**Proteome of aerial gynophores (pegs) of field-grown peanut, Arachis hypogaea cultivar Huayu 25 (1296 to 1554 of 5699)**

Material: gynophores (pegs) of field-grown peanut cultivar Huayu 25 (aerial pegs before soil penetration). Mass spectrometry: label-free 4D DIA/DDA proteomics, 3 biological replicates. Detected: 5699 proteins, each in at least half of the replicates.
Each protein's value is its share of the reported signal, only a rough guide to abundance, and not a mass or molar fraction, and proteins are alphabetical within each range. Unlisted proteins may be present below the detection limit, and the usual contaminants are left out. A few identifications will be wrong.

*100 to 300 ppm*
Symbol,Protein
Ahy_A01g001269,Purple acid phosphatase
Ahy_A01g002365,"ATPase, F1 complex, OSCP/delta subunit(predicted)"
Ahy_A01g002418,probable aspartyl aminopeptidase(predicted)
Ahy_A02g005642,PX domain-containing protein
Ahy_A02g005783,Inorganic diphosphatase
Ahy_A02g006170,Extended synaptotagmin-2(predicted)
Ahy_A02g006661,Peptidase_M24 domain-containing protein
Ahy_A02g009817,PHB domain-containing protein
Ahy_A03g010542,(3R)-hydroxymyristoyl-[acyl-carrier-protein] dehydratase
Ahy_A03g010637,Alpha-galactosidase
Ahy_A03g012339,Calnexin(predicted)
Ahy_A03g012573,Tubulin beta chain
Ahy_A03g014747,heme-binding protein 2(predicted)
Ahy_A03g014866,CN hydrolase domain-containing protein
Ahy_A03g016130,AAA domain-containing protein
Ahy_A03g016687,DUF1680 domain protein(predicted)
Ahy_A03g016712,RAB GTPase-like protein A1D(predicted)
Ahy_A04g017309,Acetyltransferase(predicted)
Ahy_A04g017388,PMR5N domain-containing protein
Ahy_A04g020981,Vps53_N domain-containing protein
Ahy_A05g024316,PCI domain-containing protein
Ahy_A05g024754,Hydroxymethylbilane synthase
Ahy_A05g024906,Methyltransf_11 domain-containing protein
Ahy_A06g027072,Ribosomal protein L19
Ahy_A06g027802,putative G3BP-like protein isoform X4(predicted)
Ahy_A06g028734,Cytochrome P450 98A2(predicted)
Ahy_A06g030431,Peptidase_M48 domain-containing protein
Ahy_A06g030746,Flavin-containing monooxygenase
Ahy_A07g031363,Small nuclear ribonucleoprotein-associated protein
Ahy_A07g031394,Ribose-phosphate pyrophosphokinase 4 (Fragment)(predicted)
Ahy_A07g032811,ABC transporter B family member 25(predicted)
Ahy_A07g033333,Phosphoenolpyruvate carboxykinase (ATP)
Ahy_A07g033407,Peptidase A1 domain-containing protein
Ahy_A07g034535,HIT domain-containing protein
Ahy_A07g036891,Putative prefoldin subunit 2(predicted)
Ahy_A07g037241,HTH cro/C1-type domain-containing protein
Ahy_A07g037366,RanBD1 domain-containing protein
Ahy_A07g037400,DnaJ (Fragment)(predicted)
Ahy_A08g038721,Aminopeptidase
Ahy_A08g039301,4-hydroxy-3-methylbut-2-en-1-yl diphosphate synthase(predicted)
Ahy_A08g041222,Acetolactate synthase
Ahy_A09g041493,Carboxypeptidase
Ahy_A09g042494,Tripeptidyl-peptidase II
Ahy_A09g043248,Sieve element occlusion s(predicted)
Ahy_A09g046509,SOR_SNZ domain-containing protein
Ahy_A10g047234,Matrin-type domain-containing protein
Ahy_A10g049222,Caffeoyl-CoA O-methyltransferase(predicted)
Ahy_A10g049736,"Chlorophyll a-b binding protein, chloroplastic"
Ahy_A10g051260,SOR_SNZ domain-containing protein
Ahy_B01g053128,"RW1-like protein, putative(predicted)"
Ahy_B01g053454,t-SNARE coiled-coil homology domain-containing protein
Ahy_B01g053515,Glutamate dehydrogenase
Ahy_B01g056088,tropinone reductase-like 3(predicted)
Ahy_B01g056246,Glutathione transferase
Ahy_B02g057814,Pectinesterase
Ahy_B02g061569,Protein transport protein Sec61 subunit beta(predicted)
Ahy_B03g062443,Aspartate-semialdehyde dehydrogenase
Ahy_B03g063395,"Putative PDZ domain, tetratricopeptide-like helical domain-containing protein(predicted)"
Ahy_B03g064147,Putative aquaporin PIP1-2(predicted)
Ahy_B03g066170,PPM-type phosphatase domain-containing protein
Ahy_B03g067468,DYW_deaminase domain-containing protein
Ahy_B04g068938,Protein kinase domain-containing protein
Ahy_B04g069254,ATP phosphoribosyltransferase
Ahy_B04g069480,Aspartic proteinase A1 isoform A(predicted)
Ahy_B04g069534,Mitochondrial pyruvate carrier
Ahy_B04g070361,Plasma membrane-associated cation-binding protein 1(predicted)
Ahy_B04g071720,Ribosomal_S3_C domain-containing protein(predicted)
Ahy_B04g071759,fasciclin-like arabinogalactan protein 10(predicted)
Ahy_B05g074493,nuclear pore complex protein GP210 isoform X2(predicted)
Ahy_B05g079519,L-ascorbate oxidase isogeny(predicted)
Ahy_B05g079661,Peroxidase
Ahy_B06g080999,AB hydrolase-1 domain-containing protein(predicted)
Ahy_B07g086175,PEROXIDASE_4 domain-containing protein
Ahy_B07g088109,Peroxidase
Ahy_B08g089274,Elongation factor 1-gamma(predicted)
Ahy_B08g089678,Sarcosine oxidase
Ahy_B08g090134,Bet_v_1 domain-containing protein
Ahy_B08g090339,Amine oxidase
Ahy_B09g099282,RanBD1 domain-containing protein
Ahy_B09g099345,Abscisic stress-ripening protein
Ahy_B09g099547,60S ribosomal protein
Ahy_B10g105265,O-phosphoserine phosphohydrolase
IF5A,Eukaryotic translation initiation factor 5A

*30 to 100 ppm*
Symbol,Protein name
Ahy_A01g000278,Phenylalanyl-tRNA synthetase beta subunit
Ahy_A01g000403,WD_REPEATS_REGION domain-containing protein
Ahy_A01g000592,"outer envelope pore protein 37, chloroplastic(predicted)"
Ahy_A01g001081,3-hydroxybutyryl-CoA dehydratase(predicted)
Ahy_A01g001307,Ribosomal_S17_N domain-containing protein
Ahy_A01g001510,Mitochondrial outer membrane protein porin 6 isoform A(predicted)
Ahy_A01g001621,Cytokinin dehydrogenase
Ahy_A01g001703,thiol protease aleurain-like(predicted)
Ahy_A01g002940,Ubiquitin carboxyl-terminal hydrolase
Ahy_A01g004685,WD_REPEATS_REGION domain-containing protein
Ahy_A02g005364,Cytochrome P450 76C4(predicted)
Ahy_A02g006950,CN hydrolase domain-containing protein
Ahy_A02g007415,PKS_ER domain-containing protein
Ahy_A02g008241,Photosystem I reaction center subunit IV A(predicted)
Ahy_A02g008663,Elongation factor 1-gamma(predicted)
Ahy_A02g008765,"Methylcrotonoyl-CoA carboxylase subunit alpha, mitochondrial isoform A(predicted)"
Ahy_A02g009809,"1-(5-phosphoribosyl)-5-[(5-phosphoribosylamino)methylideneamino] imidazole-4-carboxamide isomerase, chloroplastic"
Ahy_A02g009947,Alba domain-containing protein
Ahy_A03g010553,endoplasmic reticulum-Golgi intermediate compartment protein 3(predicted)
Ahy_A03g011434,Mitogen-activated protein kinase
Ahy_A03g011478,Apoptosis inhibitor 5-like protein API5(predicted)
Ahy_A03g011917,Putative mitochondrial inner membrane protein Mitofilin(predicted)
Ahy_A03g012370,Mg-por_mtran_C domain-containing protein
Ahy_A03g012403,UVR domain-containing protein
Ahy_A03g012927,t-SNARE coiled-coil homology domain-containing protein
Ahy_A03g013369,Biotin carboxylase(predicted)
Ahy_A03g013522,9 kDa polypeptide
Ahy_A03g014132,Xyloglucan endotransglucosylase/hydrolase
Ahy_A03g014797,UBP1-associated protein 2C (Fragment)(predicted)
Ahy_A03g015376,Secretory carrier-associated membrane protein
Ahy_A03g015757,ML domain-containing protein
Ahy_A03g016955,Xyloglucan endotransglucosylase/hydrolase
Ahy_A04g017100,Ribulose bisphosphate carboxylase small chain
Ahy_A04g019292,"ATP synthase subunit b, chloroplastic(predicted)"
Ahy_A04g019925,Carboxypeptidase
Ahy_A04g020176,Calcyclin-binding protein
Ahy_A04g020647,Alpha-glucosidase isoform C(predicted)
Ahy_A05g021939,C2 domain-containing protein
Ahy_A05g022447,S10_plectin domain-containing protein
Ahy_A05g022739,DHO_dh domain-containing protein
Ahy_A05g023057,Vac14_Fab1_bd domain-containing protein(predicted)
Ahy_A05g023129,Aldedh domain-containing protein
Ahy_A05g023306,Acid phosphatase 1(predicted)
Ahy_A05g023571,2-hydroxyacyl-CoA lyase (Fragment)(predicted)
Ahy_A05g023824,T-complex protein 1 subunit gamma
Ahy_A05g023889,Embryo-specific protein ATS3B(predicted)
Ahy_A05g024897,"Transmembrane protein, putative(predicted)"
Ahy_A05g025337,AP-1 complex subunit gamma
Ahy_A06g026196,Alba domain-containing protein
Ahy_A06g026636,Actin-3(predicted)
Ahy_A06g026663,TBCC domain-containing protein 1
Ahy_A06g026880,Methyltransf_11 domain-containing protein
Ahy_A06g027801,Pre-mRNA-processing factor 39 (Fragment)(predicted)
Ahy_A06g027817,Peptidylprolyl isomerase
Ahy_A06g029472,Alpha-mannosidase
Ahy_A06g030314,Plasma membrane ATPase
Ahy_A06g030563,Chorismate mutase
Ahy_A07g031104,Uridine kinase
Ahy_A07g031541,EF-hand domain-containing protein
Ahy_A07g031552,Protein argonaute 4A(predicted)
Ahy_A07g033654,tRNA_edit domain-containing protein
Ahy_A07g034085,CS domain-containing protein
Ahy_A07g034302,SERPIN domain-containing protein
Ahy_A07g034486,Glucose-1-phosphate adenylyltransferase
Ahy_A07g034760,Methyltransferase
Ahy_A07g035306,PPPDE domain-containing protein
Ahy_A07g035471,Dehydrin COR47(predicted)
Ahy_A07g035569,Adenylyl cyclase-associated protein
Ahy_A07g036173,Serine/threonine-protein phosphatase 2A 55 kDa regulatory subunit B
Ahy_A07g036206,TauD domain-containing protein
Ahy_A08g037582,WAT1-related protein
Ahy_A08g037767,DUF3456 domain-containing protein
Ahy_A08g039409,Epimerase domain-containing protein
Ahy_A08g040377,DUF295 domain-containing protein(predicted)
Ahy_A08g040529,prefoldin subunit 1(predicted)
Ahy_A08g041269,3-isopropylmalate dehydratase
Ahy_A09g041521,Alkaline/neutral invertase
Ahy_A09g041904,Vacuolar proton pump subunit B(predicted)
Ahy_A09g042399,Transmembrane emp24 domain-containing protein
Ahy_A09g042585,Copper transport protein
Ahy_A09g044692,ACB domain-containing protein
Ahy_A09g045974,HABP4_PAI-RBP1 domain-containing protein
Ahy_A09g046623,"ADP,ATP carrier protein"
Ahy_A10g047928,25.3 kDa vesicle transport protein(predicted)
Ahy_A10g048499,ATP-synt_ab_N domain-containing protein
Ahy_A10g049260,PKS_ER domain-containing protein
Ahy_A10g050804,Peroxidase
Ahy_B01g051574,Ribosomal_L16 domain-containing protein
Ahy_B01g051964,Fe2OG dioxygenase domain-containing protein
Ahy_B01g054897,Aldedh domain-containing protein
Ahy_B01g055073,Ribulose bisphosphate carboxylase small chain
Ahy_B01g055079,NADPH--cytochrome P450 reductase
Ahy_B01g055169,MI domain-containing protein
Ahy_B01g055331,ENTH domain-containing protein
Ahy_B01g055344,probable galactinol--sucrose(predicted)
Ahy_B01g055503,Galactokinase(predicted)
Ahy_B01g056071,Plant UBX domain-containing protein 4 (Fragment)(predicted)
Ahy_B01g056079,Fe2OG dioxygenase domain-containing protein
Ahy_B02g057421,Glyco_hydro_18 domain-containing protein
Ahy_B02g059710,HMA domain-containing protein
Ahy_B02g060597,Peptidase_S9 domain-containing protein
Ahy_B03g061643,ADF-H domain-containing protein
Ahy_B03g061733,"Transmembrane protein, putative(predicted)"
Ahy_B03g061994,Cytochrome f
Ahy_B03g062073,AAA domain-containing protein
Ahy_B03g062131,PCI domain-containing protein(predicted)
Ahy_B03g062393,Calcium binding protein(predicted)
Ahy_B03g062526,GOLD domain-containing protein
Ahy_B03g062659,Putative glutathione S-transferase GSTU6(predicted)
Ahy_B03g062760,PKS_ER domain-containing protein
Ahy_B03g062802,PPDK_N domain-containing protein
Ahy_B03g064806,Xylose isomerase
Ahy_B03g066722,Glycosyltransferase
Ahy_B03g067310,patellin-3-like(predicted)
Ahy_B03g067465,Ribosomal protein
Ahy_B03g067561,Nesprin-1(predicted)
Ahy_B03g067815,PSII_BNR domain-containing protein
Ahy_B03g067931,Cellular nucleic acid-binding protein(predicted)
Ahy_B03g068074,Bifunctional dihydrofolate reductase-thymidylate synthase
Ahy_B03g068088,40S ribosomal protein S25
Ahy_B03g068334,Amidohydro-rel domain-containing protein
Ahy_B03g068348,NAD(P)-bd_dom domain-containing protein
Ahy_B03g068786,Beta-galactosidase
Ahy_B04g068965,Cysteine proteinase inhibitor
Ahy_B04g069120,AA_TRNA_LIGASE_II domain-containing protein
Ahy_B04g069425,RNA-binding post-transcriptional regulator csx1(predicted)
Ahy_B04g069724,Peptidase A1 domain-containing protein
Ahy_B04g071504,Non-green plastid inner envelope membrane protein(predicted)
Ahy_B04g073731,Probable 6-phosphogluconolactonase
Ahy_B05g074249,60S ribosomal protein L7-4-like protein(predicted)
Ahy_B05g074463,GHMP_kinases_N domain-containing protein
Ahy_B05g075764,PDZ domain-containing protein
Ahy_B06g080137,Aha1_N domain-containing protein
Ahy_B06g080261,"insulin-degrading enzyme-like 1, peroxisomal isoform X2(predicted)"
Ahy_B06g080291,S-formylglutathione hydrolase
Ahy_B06g080483,Flavin-containing monooxygenase
Ahy_B06g081433,Glycosyltransferase(predicted)
Ahy_B06g082033,Diaminopimelate epimerase
Ahy_B06g082082,NAD(P)-bd_dom domain-containing protein
Ahy_B06g082691,Ras-related protein Rab-8A(predicted)
Ahy_B06g083506,Pyridoxal kinase
Ahy_B06g083784,HIT domain-containing protein
Ahy_B06g084373,Acetate--CoA ligase
Ahy_B06g085528,Putative calcium-binding protein isoform A(predicted)
Ahy_B07g088469,vesicle-associated membrane protein 711-like(predicted)
Ahy_B07g088630,Plant/F10M23-360 protein(predicted)
Ahy_B07g088687,Imidazole glycerol phosphate synthase hisHF
Ahy_B07g088838,BRO1 domain-containing protein
Ahy_B07g088937,Coproporphyrinogen oxidase
Ahy_B08g090985,E1_dh domain-containing protein
Ahy_B08g092264,Folate gamma-glutamyl hydrolase
Ahy_B08g094167,ATP synthase(predicted)
Ahy_B08g094380,Beta-galactosidase
Ahy_B09g095022,GDSL esterase/lipase APG
Ahy_B09g095296,Eukaryotic initiation factor 4A-10 isoform A(predicted)
Ahy_B09g095732,Putative plastid-lipid-associated protein
Ahy_B09g096340,"Lon protease homolog, mitochondrial"
Ahy_B09g098852,Peptidyl-prolyl cis-trans isomerase
Ahy_B09g098981,Lectin_legB domain-containing protein
Ahy_B09g099045,Endoplasmic reticulum metallopeptidase
Ahy_B09g099542,GRIP and coiled-coil domain-containing protein 2 isoform X2(predicted)
Ahy_B09g100174,Sulfate adenylyltransferase
Ahy_B10g100801,Amidase domain-containing protein
Ahy_B10g102265,Glutamine amidotransferase type-1 domain-containing protein
Ahy_B10g102509,Omp85 domain-containing protein
Ahy_B10g104034,PKS_ER domain-containing protein
Ahy_B10g105611,Chorismate mutase
Ahy_B10g106236,AICAR transformylase
Ahy_Scaffold1g107023,ADP-ribosylation factor-like protein 8a(predicted)
Ahy_Scaffold1g107315,Alpha-glucosidase 2(predicted)
Ahy_Scaffold1g107334,ATP-dependent Clp protease proteolytic subunit
Ahy_Scaffold1g107446,Mitochondrial carnitine/acylcarnitine carrier-like protein isoform A(predicted)
EFTS,"Elongation factor Ts, mitochondrial"
ENR1-3,Enoyl-ACP reductase 1-3
PECT,Ethanolamine-phosphate cytidylyltransferase
SAD1-1,Acyl-[acyl-carrier-protein] desaturase